SAOUHSC_00129 – UDP-N-acetylglucosamine 2-epimerase, Staphylococcus aureus

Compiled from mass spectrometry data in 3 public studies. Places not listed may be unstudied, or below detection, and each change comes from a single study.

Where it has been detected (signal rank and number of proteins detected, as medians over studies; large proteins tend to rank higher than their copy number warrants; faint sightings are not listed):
cultured cells	rank 1000 of 1600 (2 studies, 950 to 1100)

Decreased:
monensin-resistant mutant 1 vs susceptible parent strain, in Staphylococcus aureus USA300 JE2 strains grown in Mueller-Hinton broth: 1.6x (n=2)
monensin-resistant mutant 2 vs susceptible parent strain, in Staphylococcus aureus USA300 JE2 strains grown in Mueller-Hinton broth: 4.2x (n=2)
monensin-resistant mutant 3 vs susceptible parent strain, in Staphylococcus aureus USA300 JE2 strains grown in Mueller-Hinton broth: 5x (n=2)
monensin-resistant mutant 4 vs susceptible parent strain, in Staphylococcus aureus USA300 JE2 strains grown in Mueller-Hinton broth: 2.4x (n=2)